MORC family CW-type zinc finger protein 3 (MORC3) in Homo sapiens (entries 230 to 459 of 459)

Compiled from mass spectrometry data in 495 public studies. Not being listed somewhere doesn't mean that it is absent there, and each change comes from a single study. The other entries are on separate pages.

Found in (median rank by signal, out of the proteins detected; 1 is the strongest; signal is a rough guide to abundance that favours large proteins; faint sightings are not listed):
- Burkitt lymphoma tumor — no. 3100 of 4900 (1 study)
- lentoid bodies — no. 4200 of 8700 (1 study)
- skull — no. 3200 of 5100 (1 study)
- HMy2.C1R cells — no. 4000 of 7700 (1 study)
- dentate gyrus — no. 3200 of 4900 (1 study)
- HFFF2 cells — no. 3700 of 6700 (1 study)
- HUVEC — no. 4200 of 8500 (3 studies, 4200 to 5300)
- KCNR cells — no. 4300 of 8700 (1 study)
- vertebra — no. 3500 of 5700 (1 study)
- HFFF2 cells (Homo sapiens with Human betaherpesvirus 5) — no. 3800 of 6800 (1 study)
- SK-N-BE(2) cells (Homo sapiens with Human alphaherpesvirus 3) — no. 3400 of 5600 (1 study)
- fibroblasts (Homo sapiens with Human betaherpesvirus 5) — no. 3800 of 6900 (1 study)
- tumor — no. 3600 of 6200 (1 study)
- AC16 cells — no. 3700 of 6500 (2 studies, 3100 to 4400)
- H441 cells — no. 4100 of 7700 (2 studies, 3500 to 4600)
- Flp-In 293 cells — no. 4100 of 7700 (1 study)
- cultured cancer cells — no. 4300 of 8300 (1 study)
- induced pluripotent stem cells — no. 4100 of 7800 (9 studies, middle half 2900 to 5000)
- HT-29 cells — no. 4200 of 8300 (4 studies, 3300 to 6100)
- dermal microvascular endothelial cells — no. 3800 of 6500 (1 study)
- neural progenitor cells — no. 4000 of 7300 (3 studies, 3500 to 4200)
- DAOY cells — no. 3900 of 7000 (1 study)
- N/TERT keratinocytes — no. 3200 of 4700 (1 study)
- Huh7 cells — no. 4500 of 9000 (4 studies, 3500 to 6100)
- PSN1 cells — no. 4500 of 8900 (1 study)
- HUVEC-CS cells — no. 3700 of 5900 (1 study)
- adrenal gland — no. 4000 of 6900 (2 studies, 2800 to 5200)
- Calu-3 cells (Homo sapiens with Severe acute respiratory syndrome coronavirus 2) — no. 4100 of 7400 (1 study)
- BT-549 cells — no. 4100 of 7200 (2 studies, 4000 to 4200)
- GSC456 glioblastoma stem cells — no. 4000 of 7000 (1 study)
- aortic endothelial cells — no. 4500 of 8600 (1 study)
- A549-ACE2 cells (Homo sapiens with Severe acute respiratory syndrome coronavirus 2) — no. 3800 of 6300 (1 study)
- SW1463 cells — no. 4500 of 8600 (1 study)
- lung endothelial cells — no. 4500 of 8500 (1 study)
- hTERT RPE-1 cells — no. 4300 of 7800 (2 studies, 4000 to 4600)
- kidney endothelial cells — no. 4500 of 8500 (1 study)
- pelvis bone marrow — no. 3600 of 5500 (1 study)
- tonsil — no. 3400 of 5000 (1 study)
- skeletal muscle — no. 3500 of 5100 (1 study)
- SK-MEL-147 cells — no. 4400 of 8000 (1 study)
- A549-ACE2 cells — no. 3900 of 6300 (1 study)
- Merkel cell carcinoma xenograft tumor (Homo sapiens with Mus musculus) — no. 5100 of 11000 (1 study)
- neural stem cells — no. 4500 of 8400 (2 studies, 3800 to 5300)
- A549 cells (Homo sapiens with Simian adenovirus Y25 with Severe acute respiratory syndrome coronavirus 2) — no. 4000 of 6400 (1 study)
- A375 cells — no. 4000 of 6500 (8 studies, middle half 2500 to 4300)
- prostate cancer organoids — no. 4200 of 7100 (1 study)
- pancreas — no. 3900 of 6300 (2 studies, 3600 to 4200)
- LS174T cells — no. 3800 of 6000 (1 study)
- colon goblet cells — no. 4100 of 6800 (1 study)
- HAP1 cells — no. 4300 of 7200 (7 studies, 2600 to 5500)
- glioblastoma cells — no. 4700 of 8700 (2 studies, 4000 to 5400)
- pancreatic tumor — no. 4600 of 8200 (2 studies, 3900 to 5200)
- liver endothelial cells — no. 4600 of 8400 (1 study)
- colorectal cancer organoids — no. 4100 of 6400 (1 study)
- EGI-1 cells — no. 3900 of 5800 (1 study)
- HaCaT cells (Homo sapiens with Human alphaherpesvirus 1) — no. 4100 of 6600 (1 study)
- prefrontal cortex — no. 4700 of 8500 (1 study)
- ovarian tumor — no. 4800 of 8900 (1 study)
- Jurkat cells — no. 4500 of 7500 (7 studies, 1600 to 5400)
- kidney — no. 4100 of 6400 (1 study)
- skin fibroblasts — no. 3900 of 5700 (3 studies, 2200 to 5700)
- Ewing sarcoma cells — no. 4400 of 7300 (1 study)
- MCF10A cells — no. 4200 of 6800 (4 studies, 2300 to 4800)
- SW620 cells — no. 4200 of 6800 (3 studies, 2200 to 4300)
- GP2d cells — no. 4200 of 6700 (1 study)
- cerebral organoids — no. 4300 of 6800 (2 studies, 4200 to 4300)
- tumor pericytes — no. 3900 of 5600 (1 study)
- cardiac endothelial cells — no. 4800 of 8400 (1 study)
- SKOV3-IP1 cells — no. 4200 of 6300 (1 study)
- LNCaP AI cells — no. 4300 of 6700 (1 study)
- embryoid bodies — no. 4500 of 7200 (1 study)
- CD8+ CAR-T cells — no. 4200 of 6400 (1 study)
- placenta barrier model — no. 4400 of 7000 (1 study)
- lung — no. 5300 of 9800 (2 studies, 5100 to 5500)
- A549 cells — no. 4600 of 7500 (13 studies, middle half 4000 to 4900)
- skin organoid epidermis — no. 4500 of 7100 (1 study)
- LS1034 cells — no. 4800 of 7900 (1 study)
- blood outgrowth endothelial cells — no. 5000 of 8300 (1 study)
- colon organoids — no. 4700 of 7500 (1 study)
- BT-474 cells — no. 4800 of 7700 (2 studies, 3200 to 6400)
- A549-hACE2 cells (Homo sapiens with Severe acute respiratory syndrome coronavirus 2) — no. 4500 of 6700 (1 study)
- NCI-H1975 cells — no. 4900 of 7900 (1 study)
- BLM cells — no. 4800 of 7700 (1 study)
- SK-N-BE(2) cells — no. 4500 of 6600 (2 studies, 3600 to 5300)
- OPM-2 cells — no. 5000 of 8100 (1 study)
- iPSC-derived endothelial cells — no. 4500 of 6700 (1 study)
- umbilical vein endothelial cells — no. 4500 of 6500 (1 study)
- A549-hACE2 cells — no. 4600 of 6700 (1 study)
- AsPC-1 cells — no. 4600 of 6700 (1 study)
- 293T cells (Homo sapiens with Severe acute respiratory syndrome coronavirus 2) — no. 4900 of 7600 (1 study)
- 293T cells — no. 4900 of 7600 (1 study)
- MFM223 and MDA-MB-231 cells — no. 4700 of 6900 (1 study)
- PANC-1 cells — no. 5000 of 7800 (3 studies, 4000 to 5100)
- SW1990 cells — no. 4800 of 7000 (1 study)
- IMR-90 cells — no. 4900 of 7500 (1 study)
- NCI-H660 cells — no. 5600 of 9500 (1 study)
- A-498 cells — no. 5000 of 7400 (1 study)
- QBI-293 cells — no. 4800 of 7000 (1 study)
- iPSC-derived astrocytes (Homo sapiens with JC polyomavirus) — no. 5000 of 7600 (1 study)
- microglia — no. 4900 of 7200 (1 study)
- liver metastasis — no. 4900 of 7000 (1 study)
- TT cells — no. 5300 of 8100 (1 study)
- endothelial colony forming cells — no. 5500 of 8300 (1 study)
- Huh7 cells (Homo sapiens with Severe acute respiratory syndrome coronavirus 2) — no. 5300 of 7600 (1 study)

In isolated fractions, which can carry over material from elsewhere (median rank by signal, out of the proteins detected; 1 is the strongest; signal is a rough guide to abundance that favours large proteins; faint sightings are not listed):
- fibroblasts, nucleus (Homo sapiens with Murine respirovirus) — no. 370 of 6600 (1 study)
- fibroblasts, nucleus — no. 420 of 6600 (1 study)
- glioblastoma cells, mitochondria-associated membranes — no. 890 of 7500 (1 study)
- HEK293F cells, nucleus — no. 780 of 5100 (1 study)
- Huh7 cells, nucleus — no. 730 of 4200 (1 study)
- KBM-7 cells, chromatin — no. 820 of 3200 (1 study)
- naive pluripotent stem cells, chromatin — no. 1700 of 5600 (1 study)

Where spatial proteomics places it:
- nucleus — NCI-H1568 cells, NCI-H1975 cells, NCI-H2009 cells, NCI-H727 cells, HEK293 cells, SGBS preadipocytes
- nucleosol — HCC827 cells, MCF7 cells, NCI-H322 cells

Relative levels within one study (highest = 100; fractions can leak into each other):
- HCC1954 cells 100, HCC1569 cells 77, HCC1187 cells 69, BT-549 cells 69, down to LCC2 cells 57
- RKO cells 100, induced pluripotent stem cells 40, HT-29 cells 26
- SET-2 cells 100, UT-7 cells 69, Mono-Mac-6 cells 38, HEL92.1.7 cells 33, down to SD-1 cells 3
- SK-MEL-1 cells 100, SK-MEL-3 cells 91, SH-4 cells 54, RPMI-7951 cells 51, down to A375 cells 43
- KYSE-270 cells 100, SU.86.86 cells 74, COR-L24 cells 58, TT cells 18
- HCT116 cells 100, HEK293T cells 94, RPE1 cells 72, U2OS cells 44
- K562 cells 100, A431 cells 83, SK-MEL-2 cells 72, LPS141 cells 66, down to Jurkat cells 34
- MIA PaCa-2 cells 100, PANC-1 cells 26, AsPC-1 cells 21, SW1990 cells 18, down to HPAC cells 4
- fractions of neural stem cells: nucleus 100, whole 39, cytosol 13
- MOLM-16 cells 100, NOMO-1 cells 22, K562 cells 22

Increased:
- nsp15 K290A EndoU mutant vs wild-type SARS-CoV-2 (72 h), in human stem cell-derived lung alveolar type II epithelial cells: 2.4-fold (n=3)
- heat shock vs control, in crude chromatin fraction of human HEK293 cells: 1.8-fold (n=3)
- miR-34a vs negative control siRNA, in human HEK293T cells: 1.5-fold (n=5)
- abasic-modified miR-34a vs negative control siRNA, in human HEK293T cells: 1.5-fold (n=5)
- MVA infection with cytosine arabinoside (18 h) vs mock-infected, in human HFFF-TERT telomerase-immortalised foreskin fibroblasts: 1.7-fold (n=2)
- STARD7 shRNA knockdown vs control shRNA, in human MCF7 breast cancer cells: 1.5-fold (n=3)
- M1 polarization (LPS + IFN-gamma) vs M2 polarization (IL-4 + IL-13), in in vitro polarized macrophages derived from blood monocytes of healthy donors: 1.9-fold (n=3)
- 5 uM brequinar (7 days) vs DMSO, in human PaTu-8902 pancreatic cancer cells: 1.9-fold (n=3)
- STAU1 knockdown vs control, in human RD embryonal rhabdomyosarcoma cells: 1.8-fold (n=3)
- day 18 vs day 0 of neuronal induction, 3D culture, in human ReNcell neural stem cells differentiated into neurons: 1.3-fold (n=2)
- 500 nM decitabine vs untreated, in human SKOV3-IP1 ovarian cancer cells: 1.9-fold (n=3)
- prostratin vs untreated, in human U1 promonocytic cells latently infected with HIV-1: 1.3-fold (n=3)

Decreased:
- 22Rv1 prostate cancer cells vs benign RWPE-1 cells, both in MEM, in human 22Rv1 prostate cancer cells vs human RWPE-1 benign prostate epithelial cells: 1.7-fold (n=3)
- bleomycin (60 ug/mL, 72 h) vs DMSO control, in human A549 lung adenocarcinoma cells: 1.6-fold (n=5)
- cisplatin vs dimethylformamide vehicle, in human A549 lung carcinoma cells: 1.5-fold (n=5)
- EBV infection (2 days) vs uninfected, in primary B cells isolated from human peripheral blood and cultured: 1.4-fold (n=3)
- EBV infection (4 days) vs uninfected, in primary B cells isolated from human peripheral blood and cultured: 2.3-fold (n=3)
- EBV infection (7 days) vs uninfected, in primary B cells isolated from human peripheral blood and cultured: 2.7-fold (n=3)
- EBV infection (14 days) vs uninfected, in primary B cells isolated from human peripheral blood and cultured: 3.2-fold (n=3)
- EBV infection (28 days) vs uninfected, in primary B cells isolated from human peripheral blood and cultured: 3.6-fold (n=3)
- triple-negative breast tumor vs matched adjacent non-tumor tissue, in surgically resected breast tissue from patients with triple-negative breast cancer: 1.8-fold (n=9)
- 96 h after BCR stimulation vs before stimulation, in primary chronic lymphocytic leukemia B cells from peripheral blood of patients, cultured ex vivo: 2.1-fold (n=6)
- cortical organoids (IDMA medium) vs undifferentiated iPSCs, in 10-week cortical organoids differentiated from human induced pluripotent stem cells vs human induced pluripotent stem cells (UCLiOO017-A-1 line): 1.6-fold (n=3)
- menadione vs untreated, in human DU145 prostate cancer cells: 1.7-fold (n=4)
- cysteine-free medium vs complete medium (24 h), in human HEK293T cells: 1.6-fold (n=4)
- MG132 vs DMSO in complete medium, in human HEK293T cells: 1.6-fold (n=4)
- MG132 vs DMSO in cysteine-free medium, in human HEK293T cells: 1.8-fold (n=4)
- Torin2 (24 h) vs DMSO, in human HMC3 microglial cells: 1.8-fold (n=3)
- replicative senescent vs proliferative, in NP-40-insoluble fraction of human IMR90 lung fibroblasts: 1.5-fold (n=4)
- replicative senescent vs proliferative, both ATP-supplemented, in NP-40-insoluble fraction of human IMR90 lung fibroblasts: 1.6-fold (n=4)
- replicative senescent vs proliferative, in NP-40-soluble fraction of human IMR90 lung fibroblasts: 1.6-fold (n=4)
- replicative senescent vs proliferative, both ATP-supplemented, in NP-40-soluble fraction of human IMR90 lung fibroblasts: 1.6-fold (n=4)
- Inflachromene (5 days) vs untreated, in proliferative early-passage human IMR90 lung fibroblasts: 2.2-fold (n=3)
- DMAG-17 (3 days) vs untreated, in proliferative early-passage human IMR90 lung fibroblasts: 1.7-fold (n=3)
- serum starvation (0.01% FBS, 1 day) vs complete medium, in proliferative early-passage human IMR90 lung fibroblasts: 1.9-fold (n=3)
- day 60 vs day 5 of maturation, cTnC D65A mutant, in human iPSC-derived cardiomyocytes: 2.5-fold (n=3)
- day 14 of neuronal differentiation vs undifferentiated iPSCs, in human KOLF2.1J iPSCs differentiated into neurons in culture: 2-fold (n=5)
- day 21 of neuronal differentiation vs undifferentiated iPSCs, in human KOLF2.1J iPSCs differentiated into neurons in culture: 2-fold (n=5)
- HSV-1 (MOI 0.1, 5 days) vs mock infection, in human iPSC-derived (KOLF2.1J) neurons differentiated for 21 days: 2-fold (n=3)
- day 7 of differentiation vs day 0 iPSCs, in human Ff-I01 iPSCs differentiated into hepatocyte-like cells in 2D culture: 1.7-fold (n=3)
- day 9 of differentiation vs day 0 iPSCs, in human Ff-I01 iPSCs differentiated into hepatocyte-like cells in 2D culture: 1.4-fold (n=3)
- day 11 of differentiation vs day 0 iPSCs, in human Ff-I01 iPSCs differentiated into hepatocyte-like cells in 2D culture: 1.6-fold (n=3)
- day 13 of differentiation vs day 0 iPSCs, in human Ff-I01 iPSCs differentiated into hepatocyte-like cells in 2D culture: 2.2-fold (n=3); this study has 2 more such comparisons
- chronic BRAF-inhibitor resistant vs parental, both DMSO-treated, in human K029A melanoma cells: 2.1-fold (n=3)
- heat shock (0 h recovery) vs mock shock, in NP-40-soluble proteins of human K562 cells: 1.4-fold (n=3)
- heat shock (1 h recovery) vs mock shock, in NP-40-soluble proteins of human K562 cells: 1.5-fold (n=3)
- heat shock (2 h recovery) vs mock shock, in NP-40-soluble proteins of human K562 cells: 1.5-fold (n=3)
- heat shock (3 h recovery) vs mock shock, in NP-40-soluble proteins of human K562 cells: 1.3-fold (n=3)
- LNCaP prostate cancer cells vs benign RWPE-1 cells, both in MEM, in human LNCaP prostate cancer cells vs human RWPE-1 benign prostate epithelial cells: 2-fold (n=3)
- palbociclib (7 days) vs DMSO, in serum-containing medium, in human MDA-MB-231 breast cancer cells: 1.8-fold (n=2)
- palbociclib (7 days) vs DMSO, serum-free medium for the last 24 h, in human MDA-MB-231 breast cancer cells: 1.8-fold (n=3)
- doxycycline-induced CTTN knockdown vs uninduced, in Mel-167 circulating melanoma tumor cell line with doxycycline-inducible CTTN shRNA: 1.8-fold (n=3)
- DOT1L inhibitor plus EZH2 inhibitor vs DMSO, in human OCI-Ly8 diffuse large B cell lymphoma cells: 1.8-fold (n=4)
- day 3 vs day 0 of neuronal induction, 2D culture, in human ReNcell neural stem cells differentiated into neurons: 1.3-fold (n=2)
- day 8 vs day 0 of neuronal induction, 2D culture, in human ReNcell neural stem cells differentiated into neurons: 1.6-fold (n=2)
- day 18 vs day 0 of neuronal induction, 2D culture, in human ReNcell neural stem cells differentiated into neurons: 1.5-fold (n=2)
- palbociclib alone (enlarged) vs palbociclib plus Torin1 for 6 days, in human RPE1 cells arrested in G1 with palbociclib: 1.4-fold (n=3)
- differentiated vs undifferentiated, wild type, in human SH-SY5Y neuroblastoma cells: 2.3-fold (n=3)
- differentiation for 10 days vs undifferentiated, wild type, in human SH-SY5Y neuroblastoma cells: 1.9-fold (n=3)
- PMA-differentiated M0 macrophages vs undifferentiated THP-1 monocytes, in PMA-differentiated human THP-1 macrophages vs human THP-1 cells: 2-fold (n=3)
- aging vs control, in human WI-38 fibroblast cells: 2-fold

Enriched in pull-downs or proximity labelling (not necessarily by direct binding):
- PLK1-3HA pull-down vs control pull-down, in anti-HA pull-downs from human cultured cells arrested in mitosis with nocodazole and treated with BI-2536: 4.6-fold (n=6)
- UXT BioID vs EGFP BioID, with FBS, in streptavidin pull-downs of BioID-labelled proteins from human Flp-In T-REx 293 cells: 2-fold (n=3)
- anti-FLAG (FLAG-TCF7L1) pull-down vs IgG control, in chromatin immunoprecipitates from doxycycline-induced human H9-TCF7L1 embryonic stem cells: quantified only in FLAG-TCF7L1 (n=3)
- eGFP-FAN1 pull-down vs parental cells without GFP-FAN1, in GFP-Trap pull-downs from nuclear-enriched extracts of human HEK293 Flp-In T-REx cells: 3.2-fold (n=4)
- organic solvent extraction of cross-linked nucleic acid-protein complexes vs total cell lysate, in human 293T cells: 5.6-fold (n=3)
- nucleosome pull-down vs empty beads, in streptavidin-bead pull-downs from human HEK293T cell lysate: quantified only in nucleosome (n=3)
- chromatosome (unmodified H1.2) pull-down vs empty beads, in streptavidin-bead pull-downs from human HEK293T cell lysate: quantified only in chromatosome unmodified (n=3)
- APEX2-lamin A fusion vs free APEX2, in streptavidin pull-downs of biotinylated proteins from live human HEK293T cells expressing APEX2 constructs: 2.2-fold (n=4)
- anti-AAK1 IP from wild-type vs AAK1 knockout cells, in anti-AAK1 immunoprecipitates from human hTERT RPE1 cells: 43-fold (n=4)
- TurboID-TRIM52 pull-down vs TurboID-EGFP pull-down, both with epoxomicin, in streptavidin pull-downs of biotinylated proteins from human RKO cells expressing TurboID-TRIM52 vs streptavidin pull-downs of biotinylated proteins from human RKO cells expressing TurboID-EGFP: 5.1-fold (n=3)
- YFP-PML pull-down vs wild-type control pull-down, both untreated, in anti-GFP nanobody pull-downs from nuclear extracts of human U2OS cells: 8.7-fold (n=4)
- YFP-PML pull-down vs wild-type control pull-down, both treated with 1 uM arsenic for 2 h, in anti-GFP nanobody pull-downs from nuclear extracts of human U2OS cells: 17-fold (n=4)
- anti-SUMO2/3 IP vs control IgG IP, in wild-type cells, in immunoprecipitates from human U2OS cells: quantified only in WT SUMO2/3 IP (n=3)
- anti-SUMO2/3 IP vs control IgG IP, in SENP3 knockout cells, in immunoprecipitates from human U2OS cells: quantified only in KO SUMO2/3 IP (n=3)
- SUMO2/3 pull-down vs IgG control pull-down, vehicle-treated, in RIME chromatin pull-downs from human VCaP cells: 69-fold (n=3)
- AR pull-down vs normal rabbit serum control pull-down, both with DHT for 2 h, in RIME chromatin pull-downs from human VCaP cells: quantified only in AR DMSO DHT (n=3)

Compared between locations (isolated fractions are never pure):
- nucleus vs cytosol, resting cells, in Homo sapiens CD4+ T cells: 4.3-fold higher (n=3)
- nuclear fraction vs cytoplasmic fraction, in Homo sapiens HEK293F cells: 4.5-fold higher (n=4)
- microsomes vs cell lysate, in human HEK293T cells expressing cleavable epitope-tagged REEP5: 1.6-fold lower (n=3)
- HepG2 cells vs PH5CH hepatocytes, in Homo sapiens: 1.5-fold lower (n=3)
- HT-29 cells vs iPSCs, in Homo sapiens: 1.5-fold lower (n=3)
- CD44-negative GLAST-negative oligodendrocyte-like cells vs CD44-positive GLAST-positive astrocyte-like cells, in sorted cells of the IDH1-mutant astrocytoma-derived line LGG275 after growth factor withdrawal: 2.2-fold higher (n=3)
- nucleus vs cytosol, in human neural stem cells: 4.8-fold higher (n=4)
- RKO cells vs iPSCs, in Homo sapiens: 2.4-fold higher (n=3)

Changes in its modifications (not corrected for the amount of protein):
- K231 acetylation (Q14149): MS-275 (3 µM, 24 h) vs untreated, in human HAP1 cells: 1.4-fold higher (n=3)
- S497 phosphorylation (Q14149): 10% serum (10 min) vs untreated, in human HepG2 cells: 2.1-fold higher (n=4)
- S503 phosphorylation (Q14149): 10% serum (10 min) vs untreated, in human BT-474 cells: 2-fold higher (n=4)
- S503 phosphorylation (Q14149): additional 10% serum (10 min) vs untreated, in human SU-DHL-4 cells: 12-fold lower (n=4)
- S514 phosphorylation (Q14149): 10% serum (10 min) vs untreated, in human cardiac myocytes (HCM) in culture: 4.2-fold higher (n=4)
- S514 phosphorylation (Q14149): 10% serum (10 min) vs untreated, in human DLD-1 cells: 5.9-fold higher (n=4)
- S514 phosphorylation (Q14149): 10% serum (10 min) vs untreated, in human HaCaT cells: 7.2-fold higher (n=4)
- S514 phosphorylation (Q14149): 10% serum (10 min) vs untreated, in human ML-1 cells: 4.8-fold higher (n=4)
- S514 phosphorylation (Q14149): cisplatin for 24 h vs untreated, V5-CT45 cells, in human OVCAR5 ovarian cancer cells: 2.3-fold lower (n=4)
- S546 phosphorylation (Q14149): overnight delay vs direct processing, both snap-frozen, in mononuclear cells from acute myeloid leukemia patient blood, snap-frozen: 4.1-fold higher (n=2)
- S546 phosphorylation (Q14149): okadaic acid vs untreated, in human retinal pigment epithelial cells: 3.3-fold higher (n=3)
- S560 phosphorylation (Q14149): 30 min anti-IgM stimulation vs unstimulated, both with DMSO solvent, in human BL-2 Burkitt lymphoma cells: 2-fold higher (n=2)
- S560 phosphorylation (Q14149): 10% serum (10 min) vs untreated, in human BT-474 cells: 7.9-fold higher (n=4)
- S560 phosphorylation (Q14149): 10% serum (10 min) vs untreated, in human DLD-1 cells: 37-fold higher (n=4)
- S560 phosphorylation (Q14149): MRTX1257 (72 h) vs DMSO, in human NCI-H358 lung cancer cells: 1.5-fold lower (n=4)
- S560 phosphorylation (Q14149): 10% serum (10 min) vs untreated, in human HaCaT cells: 17-fold higher (n=4)
- S560 phosphorylation (Q14149): Salmonella infection (30 min) vs uninfected, in human HCT116 cells: 3.4-fold higher (n=3)
- S560 phosphorylation (Q14149): Salmonella infection (2 h) vs uninfected, in human HCT116 cells: 2.5-fold higher (n=3)
- S560 phosphorylation (Q14149): MRTX1257 (24 h) vs DMSO, in human MIA PaCa-2 pancreatic cancer cells: 1.4-fold lower (n=4)
- S560 phosphorylation (Q14149): 10% serum (10 min) vs untreated, in human ML-1 cells: 7.6-fold higher (n=4)
- S560 phosphorylation (Q14149): LB-100 (4 µM, 12 h) vs untreated, in human SW-480 colorectal adenocarcinoma cells: 2.4-fold higher (n=4)
- S805 phosphorylation (Q14149): copanlisib plus subasumstat (24 h) vs vehicle control (24 h), in human pancreatic ductal adenocarcinoma cells: 2.4-fold lower (n=3)